Homo sapiens MAN2A1 Alpha-mannosidase 2 [Q16706] (entries 1 to 266 of 798)

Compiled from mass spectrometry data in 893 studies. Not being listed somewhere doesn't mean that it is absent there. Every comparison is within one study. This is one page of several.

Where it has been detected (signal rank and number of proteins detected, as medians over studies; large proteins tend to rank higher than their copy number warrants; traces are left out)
osteoblasts	no. 310 of 7100 (1 study)
giant cell tumor of bone cells	no. 320 of 7000 (1 study)
D283 Med cells	no. 420 of 9600 (1 study)
NCI-H929 cells	no. 540 of 8500 (1 study)
bone marrow mesenchymal stem cells	no. 500 of 7100 (1 study)
placenta barrier model	no. 500 of 7000 (1 study)
Huh7 cells (Homo sapiens with MERS coronavirus)	no. 510 of 6900 (1 study)
NUGC-4 cells	no. 330 of 2300 (1 study)
retinal pigment epithelium	no. 600 of 7100 (1 study)
Huh7 cells (Homo sapiens with SARS coronavirus)	no. 630 of 6500 (1 study)
MRC-5 cells (Homo sapiens with Simian adenovirus Y25 with Severe acute respiratory syndrome coronavirus 2)	no. 610 of 5900 (1 study)
MDA-MB-231-LM2 cells	no. 600 of 5600 (1 study)
induced hepatocytes	no. 630 of 5900 (1 study)
MRC-5 cells	no. 650 of 5900 (1 study)
MM.1S cells	no. 640 of 5400 (7 studies, 330 to 3800)
N/TERT-1 keratinocytes	no. 730 of 6900 (1 study)
HSMM-C3 cells	no. 580 of 4100 (1 study)
LM2 cells	no. 790 of 7400 (1 study)
1BR3-hTERT cells	no. 810 of 7400 (1 study)
articular chondrocytes	no. 810 of 7200 (1 study)
trophectoderm-like cells	no. 900 of 8600 (1 study)
JJN-3 cells	no. 900 of 8400 (1 study)
SU.86.86 cells	no. 890 of 7900 (1 study)
renal proximal tubular epithelial cells (Homo sapiens with BK polyomavirus)	no. 870 of 7500 (1 study)
TIG-3 cells	no. 830 of 6700 (1 study)
renal proximal tubular epithelial cells	no. 920 of 7500 (1 study)
fibroblasts (Homo sapiens with Human betaherpesvirus 5)	no. 880 of 6900 (1 study)
MCF7 and T47D cells	no. 940 of 7400 (1 study)
SK-BR-3 cells	no. 820 of 5600 (1 study)
VM-Cub-1 cells	no. 540 of 2400 (1 study)
osteosarcoma cells	no. 930 of 7100 (1 study)
urothelial cells (Homo sapiens with BK polyomavirus)	no. 990 of 7500 (1 study)
urothelial cells	no. 1000 of 7500 (1 study)
vitreous humor	no. 290 of 640 (1 study)
bladder cancer cell lines	no. 830 of 4900 (1 study)
cerebrospinal fluid	no. 390 of 1100 (13 studies, middle half 380 to 520)
pelvis bone marrow	no. 900 of 5500 (1 study)
proximal tubular epithelial cells	no. 990 of 6400 (1 study)
SCaBER cells	no. 910 of 5400 (1 study)
hTERT RPE-1 cells	no. 1100 of 7100 (3 studies, 930 to 2600)
blood platelets	no. 760 of 3700 (2 studies, 440 to 1100)
RCC4 cells	no. 1000 of 6300 (1 study)
H4 cells	no. 910 of 5100 (1 study)
pleura	no. 960 of 5500 (1 study)
intestinal organoid monolayers (Homo sapiens with microbial community)	no. 1000 of 6300 (1 study)
amniotic fluid cells	no. 550 of 1800 (3 studies, 550 to 1800)
ARPE-19 cells	no. 1100 of 6600 (2 studies, 680 to 1500)
aqueous humor	no. 520 of 1500 (2 studies, 340 to 690)
blood plasma	no. 390 of 840 (7 studies, 190 to 530)
NCI-H1568 cells	no. 1100 of 7200 (1 study)
HFF cells infected with parasites (Toxoplasma gondii with Homo sapiens)	no. 860 of 4000 (1 study)
jejunal enterocytes	no. 1100 of 6200 (1 study)
vertebra bone marrow	no. 1000 of 5400 (1 study)
HBLAK cells	no. 690 of 2400 (1 study)
trophectoderm stem cells	no. 780 of 3000 (1 study)
sweat	no. 430 of 920 (2 studies, 420 to 440)
LS1034 cells	no. 1300 of 7900 (1 study)
liver spheroids	no. 870 of 3600 (2 studies, 730 to 1000)
ovarian clear cell carcinoma cells	no. 1100 of 6100 (1 study)
iPSC-derived endothelial cells	no. 1200 of 6700 (1 study)
astrocytes (Homo sapiens with Severe acute respiratory syndrome coronavirus 2)	no. 1100 of 5600 (1 study)
HFFF-TERT fibroblasts (Homo sapiens with Human betaherpesvirus 5)	no. 1200 of 7000 (2 studies, 940 to 1500)
stem cell-derived cerebral organoids	no. 1100 of 5600 (1 study)
hepatic stellate cells	no. 1200 of 6400 (1 study)
astrocytes (Homo sapiens with Human immunodeficiency virus 1 with Severe acute respiratory syndrome coronavirus 2)	no. 1100 of 5600 (1 study)
blood serum	no. 440 of 890 (2 studies, 200 to 690)
HCCLM3 cells	no. 1100 of 5800 (1 study)
endothelial cells	no. 990 of 4300 (1 study)
BT-549 cells	no. 1200 of 5900 (4 studies, 390 to 2600)
CHLA-266 cells	no. 790 of 2700 (1 study)
cultured cancer cells	no. 1400 of 8300 (1 study)
kidney tubular epithelial cells	no. 1500 of 9200 (1 study)
OE33 cells	no. 1100 of 5500 (1 study)
HFFF2 cells (Homo sapiens with Human betaherpesvirus 5)	no. 1300 of 6800 (1 study)
bile duct	no. 1000 of 4600 (1 study)
KYSE-270 cells	no. 1400 of 8300 (1 study)
foreskin fibroblasts	no. 1300 of 7200 (1 study)
glioma stem cells	no. 1300 of 7000 (3 studies, 740 to 4600)
fibroblasts (Homo sapiens with human cytomegalovirus)	no. 1300 of 6600 (1 study)
cholangiocytes	no. 1400 of 7500 (1 study)
exocrine pancreas parenchyma	no. 1200 of 5900 (1 study)
Ewing sarcoma xenograft tumors (Homo sapiens with Mus musculus)	no. 1200 of 5600 (1 study)
bone marrow stromal stem cells	no. 980 of 3700 (1 study)
T47D cells	no. 1200 of 5700 (4 studies, 790 to 3100)
PEO1 cells	no. 1300 of 6300 (1 study)
colon goblet cells	no. 1400 of 6800 (1 study)
Calu-3 cells	no. 1400 of 7400 (2 studies, 840 to 2000)
SCC13 cells	no. 1100 of 4400 (1 study)
organotypic epidermis	no. 1400 of 6700 (1 study)
Tig120 fibroblasts	no. 1000 of 3500 (1 study)
mesangial cells	no. 1400 of 6800 (1 study)
RPMI-8226 cells	no. 1400 of 6200 (2 studies, 1200 to 1500)
Caco-2 cells (Homo sapiens with Severe acute respiratory syndrome coronavirus 2)	no. 1300 of 5200 (3 studies, 1100 to 2000)
dermal microvascular endothelial cells	no. 1400 of 6700 (2 studies, 1100 to 1800)
induced pluripotent stem cells	no. 1500 of 7500 (16 studies, middle half 1300 to 1800)
HFFF2 cells	no. 1500 of 6700 (1 study)
iPSC-derived retinal pigment epithelium	no. 1600 of 7600 (1 study)
tear fluid	no. 940 of 2700 (4 studies, 470 to 1200)
jejunal mucosa	no. 1500 of 6400 (1 study)
RH36 cells	no. 1200 of 4300 (1 study)
astrocytes	no. 1300 of 4800 (2 studies, 770 to 1800)
OV231 cells	no. 1600 of 7200 (1 study)
fibroblasts	no. 1400 of 5700 (6 studies, 1000 to 2800)
Calu-3 cells (Homo sapiens with Severe acute respiratory syndrome coronavirus 2)	no. 1600 of 7400 (4 studies, 970 to 2300)
glioblastoma stem cells	no. 1000 of 2900 (2 studies, 620 to 1400)
pancreatic cancer cells	no. 1400 of 5900 (2 studies, 750 to 2100)
liver sinusoidal endothelial cells	no. 1600 of 6800 (1 study)
trophoblast stem cells	no. 1400 of 5200 (2 studies, 990 to 1800)
MKN45 cells	no. 950 of 2400 (1 study)
pancreatic stroma	no. 1500 of 5300 (1 study)
coronary artery endothelial cells	no. 1400 of 4800 (1 study)
LS180 cells	no. 2100 of 11000 (1 study)
BJ fibroblasts	no. 1000 of 2500 (1 study)
primary hepatocytes	no. 1500 of 5400 (2 studies, 1300 to 1700)
HFF-1 cells (Homo sapiens with Human betaherpesvirus 5)	no. 1500 of 5100 (1 study)
KM12L4a cells	no. 1500 of 5600 (1 study)
iPS cells	no. 1200 of 3400 (5 studies, 920 to 2100)
pericytes	no. 1700 of 6500 (1 study)
BT-20 cells	no. 1900 of 8100 (1 study)
H441 cells	no. 1800 of 7600 (3 studies, 1100 to 2400)
THP-1 macrophages (Homo sapiens with Vaccinia virus)	no. 1800 of 7200 (1 study)
A673 cells	no. 1600 of 5900 (2 studies, 1300 to 1900)
intestinal epithelial cell monolayers	no. 1600 of 5500 (1 study)
HepAD38 cells	no. 1400 of 4400 (1 study)
bone marrow plasma cells	no. 1300 of 3900 (1 study)
AML cells	no. 1600 of 6000 (3 studies, 480 to 3600)
CaOV3 cells	no. 1500 of 5000 (1 study)
lentoid bodies	no. 2000 of 8700 (1 study)
HBEC3-KT cells	no. 1500 of 4600 (1 study)
adrenal gland	no. 1700 of 6300 (3 studies, 1700 to 1900)
pancreatic tumor	no. 2000 of 8200 (2 studies, 1300 to 2600)
BJ-5ta cells	no. 1700 of 6400 (1 study)
tumor pericytes	no. 1600 of 5600 (1 study)
HFFF-TERT fibroblasts (Homo sapiens with Vaccinia virus)	no. 1800 of 6900 (2 studies)
dermal fibroblasts	no. 1700 of 5700 (8 studies, middle half 1400 to 1900)
MFM223 and MDA-MB-231 cells	no. 1800 of 6900 (1 study)
OVCAR-8 cells	no. 1800 of 6300 (2 studies, 1600 to 1900)
pancreatic β-like cell spheroids	no. 1100 of 2400 (1 study)
gingival fibroblasts (Homo sapiens with Human alphaherpesvirus 1)	no. 1600 of 5200 (1 study)
SNU-423 cells	no. 1800 of 6600 (1 study)
exocrine pancreas	no. 1700 of 5800 (2 studies, 1400 to 2000)
WI-38 cells	no. 1100 of 2500 (1 study)
urine	no. 1100 of 2200 (5 studies, 780 to 1400)
HepG2 cells	no. 1700 of 6000 (20 studies, middle half 1600 to 2200)
valve interstitial cells	no. 2000 of 7600 (1 study)
Caco-2 cells	no. 1600 of 4900 (6 studies, 1100 to 2800)
platelets	no. 1300 of 3300 (4 studies, 930 to 1900)
AGS cells	no. 1600 of 5300 (3 studies, 1500 to 1700)
HEL cells	no. 1700 of 5500 (1 study)
HUVEC	no. 1800 of 6500 (5 studies, 1600 to 3500)
meibomian gland carcinoma cells	no. 1400 of 3800 (1 study)
prostate cancer cells	no. 2100 of 8400 (2 studies, 270 to 3900)
AC16 cells	no. 1800 of 6500 (2 studies, 1400 to 2200)
prostate tumor orthograft (Homo sapiens with Mus musculus)	no. 1200 of 3000 (1 study)
colon organoids	no. 1700 of 5400 (2 studies, 720 to 2700)
metastatic pancreatic ductal adenocarcinoma tumor	no. 1900 of 7000 (1 study)
cancer-associated fibroblasts	no. 1900 of 6700 (2 studies, 1200 to 2600)
embryoid bodies	no. 2000 of 7200 (1 study)
low-grade serous ovarian cancer cells	no. 1400 of 3400 (1 study)
hTERT-BJ-5ta fibroblasts	no. 1100 of 2300 (1 study)
OECM-1 cells	no. 1900 of 6700 (1 study)
Huh1 cells	no. 1800 of 5900 (2 studies, 850 to 2800)
pancreas	no. 1600 of 4500 (5 studies, 1500 to 2400)
HPAC cells	no. 1800 of 6100 (1 study)
DU145 cells	no. 1900 of 6200 (2 studies, 1600 to 2100)
mature monocyte-derived dendritic cells	no. 1500 of 3800 (1 study)
293T cells (Homo sapiens with Severe acute respiratory syndrome coronavirus 2)	no. 2100 of 7600 (1 study)
cervical squamous cell carcinoma cells	no. 1900 of 6300 (1 study)
293T cells	no. 2100 of 7600 (1 study)
kidney cortex	no. 1900 of 6200 (1 study)
pancreatic neuroendocrine neoplasm	no. 2000 of 7000 (1 study)
Huh7 cells	no. 2000 of 7300 (10 studies, middle half 1100 to 2600)
RD cells	no. 2100 of 7700 (2 studies, 1400 to 2800)
OVCAR-3 cells	no. 2200 of 8700 (2 studies, 1700 to 2800)
KMS-34 cells	no. 1600 of 4700 (1 study)
K029A cells	no. 2000 of 6600 (1 study)
Huh-7 Lunet cells	no. 1200 of 2700 (1 study)
skin fibroblasts	no. 1600 of 4400 (7 studies, 870 to 3300)
GP2d cells	no. 1900 of 6200 (1 study)
myoblasts	no. 1100 of 2000 (1 study)
pluripotent stem cells	no. 1800 of 5600 (1 study)
Huh7 cells (Homo sapiens with Severe acute respiratory syndrome coronavirus 2)	no. 1900 of 5900 (2 studies, 920 to 2800)
Panc 10.05 cells	no. 1800 of 5500 (1 study)
pancreatic islets	no. 1700 of 4700 (3 studies, 1300 to 2000)
SCC-25 cells	no. 1400 of 3300 (1 study)
HFFF-TERT fibroblasts	no. 2100 of 6900 (2 studies, 2000 to 2100)
cardiac fibroblasts	no. 1400 of 3200 (2 studies, 1200 to 1600)
colorectal cancer organoids	no. 2000 of 6300 (2 studies, 1200 to 2700)
U-87 MG cells	no. 1800 of 5200 (4 studies, 970 to 2300)
MDA-MB-231 cells	no. 1700 of 4800 (32 studies, middle half 1300 to 2100)
A431 cells	no. 2200 of 8000 (2 studies, 1900 to 2600)
A549-hACE2 cells	no. 2100 of 6700 (1 study)
embryonic stem cells	no. 2100 of 7200 (5 studies, 900 to 2900)
hepatic progenitor cells	no. 1500 of 3400 (1 study)
naive pluripotent stem cells	no. 1700 of 4300 (1 study)
A549 cells (Homo sapiens with Influenza A virus)	no. 2300 of 8600 (3 studies, 1600 to 3600)
kidney tubulointerstitium	no. 2100 of 6800 (1 study)
ileum	no. 1500 of 3500 (1 study)
A549-hACE2 cells (Homo sapiens with Severe acute respiratory syndrome coronavirus 2)	no. 2100 of 6700 (1 study)
DKFZ-BT66 cells	no. 1900 of 5700 (1 study)
Capan-2 cells	no. 1800 of 4900 (1 study)
SW1710 cells	no. 1300 of 2500 (1 study)
colon mucosa	no. 1600 of 3700 (4 studies, 1200 to 2000)
AMO-1 cells	no. 1900 of 5300 (1 study)
liver	no. 1800 of 4900 (15 studies, middle half 1400 to 2100)
dermal lymphatic endothelial cells	no. 1800 of 4600 (1 study)
craniopharyngioma	no. 1600 of 3600 (1 study)
skeletal muscle myotubes	no. 1500 of 3300 (1 study)
MDA-MB-468 cells	no. 2100 of 6700 (3 studies, 1100 to 2700)
lung tumor	no. 2000 of 5700 (4 studies, 1500 to 4800)
1321N1 cells	no. 2700 of 11000 (1 study)
iPSC-derived astrocytes (Homo sapiens with JC polyomavirus)	no. 2300 of 7600 (1 study)
sputum	no. 1200 of 2200 (2 studies, 1200 to 1300)
enteroids	no. 2100 of 6300 (1 study)
3D bone model	no. 1500 of 3300 (1 study)
synovial membrane	no. 2200 of 7000 (1 study)
H226 cells	no. 1500 of 3100 (1 study)
HPNE cells	no. 1900 of 4900 (1 study)
pericytes (Homo sapiens with Human immunodeficiency virus 1 with Severe acute respiratory syndrome coronavirus 2)	no. 2100 of 6500 (1 study)
podocytes	no. 1400 of 2700 (2 studies, 1100 to 1600)
pericytes (Homo sapiens with Severe acute respiratory syndrome coronavirus 2)	no. 2200 of 6500 (1 study)
blood outgrowth endothelial cells	no. 2500 of 8300 (1 study)
AsPC-1 cells	no. 2000 of 5300 (2 studies, 1200 to 2800)
colon	no. 1800 of 4400 (6 studies, 1600 to 2300)
T24 cells	no. 2100 of 5700 (3 studies, 1000 to 2800)
surgical drain fluid	no. 1100 of 1700 (1 study)
glioblastoma cells	no. 2200 of 6800 (4 studies, 1800 to 2600)
KM12 cells	no. 2000 of 5500 (2 studies, 1600 to 2400)
hepatocyte spheroids	no. 1600 of 3200 (3 studies, 1500 to 1800)
ACH-3P cells	no. 1400 of 2600 (1 study)
HPAF-II cells	no. 2000 of 4900 (1 study)
MCF-7 cells	no. 2200 of 6100 (22 studies, middle half 1800 to 2700)
hepatocyte-like cells	no. 1600 of 3300 (1 study)
EGI-1 cells	no. 2100 of 5800 (1 study)
EA.hy926 cells	no. 2500 of 7900 (2 studies, 2100 to 2900)
HT-1080 cells	no. 2300 of 6600 (4 studies, 1200 to 3300)
intestine	no. 1300 of 2200 (1 study)
jejunal enteroids	no. 2300 of 6700 (1 study)
pelvis	no. 2100 of 5400 (1 study)
DAOY cells	no. 2200 of 5900 (2 studies, 1800 to 2600)
Flp-In T-REx 293 cells	no. 2600 of 8300 (1 study)
ES-2 cells	no. 2000 of 4800 (1 study)
HFF-1 cells	no. 2000 of 4700 (4 studies, 1900 to 2600)
granulosa cells	no. 1900 of 4600 (3 studies, 1700 to 2100)
NCI-H1650 cells	no. 1700 of 3300 (1 study)
COR-L24 cells	no. 2600 of 8500 (1 study)
CuFi-5 cells	no. 1700 of 3700 (1 study)
peripheral blood mononuclear cells	no. 2200 of 6100 (4 studies, 1700 to 3800)
esophagus	no. 2000 of 4600 (4 studies, 470 to 2700)
HaCaT cells	no. 2600 of 8400 (3 studies, 2500 to 3300)
SaOS-2 cells	no. 2400 of 7000 (1 study)
KM12C cells	no. 2400 of 6800 (1 study)
monocyte-derived mature dendritic cells	no. 1800 of 3900 (1 study)
UM-UC-3 cells	no. 2100 of 5200 (1 study)
iPSC-derived cardiomyocyte differentiation culture	no. 1900 of 4400 (1 study)
THP-1 cells	no. 2200 of 5900 (11 studies, middle half 1800 to 3100)
hepatocytes	no. 1700 of 3500 (7 studies, 1000 to 2400)
Hep3B2.1-7 cells	no. 2400 of 6600 (1 study)
A-498 cells	no. 2500 of 7400 (1 study)
A549 cells (Homo sapiens with Simian adenovirus Y25 with Severe acute respiratory syndrome coronavirus 2)	no. 2300 of 6400 (1 study)
mesenchymal stem cells	no. 2000 of 4800 (4 studies, 1300 to 4900)
macrophages	no. 1800 of 3600 (2 studies, 1600 to 1900)
RERF-LC-KJ cells	no. 1700 of 3300 (1 study)
THP-1 cells (Homo sapiens with Semliki Forest virus)	no. 2000 of 4900 (1 study)
skin	no. 2000 of 4500 (4 studies, 520 to 3400)
liver metastasis	no. 2500 of 7000 (1 study)